## Danio rerio chd9 – Chromodomain helicase DNA-binding protein 9

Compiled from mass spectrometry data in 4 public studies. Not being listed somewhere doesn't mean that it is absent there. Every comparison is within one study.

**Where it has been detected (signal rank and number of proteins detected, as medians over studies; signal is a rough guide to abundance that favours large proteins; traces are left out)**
- embryo: rank 1600 of 7700 (1 study)
- larval trunk: rank 2400 of 5700 (1 study)
- PAC2 cells: rank 2500 of 6400 (1 study)
- atrium: rank 3500 of 5300 (1 study)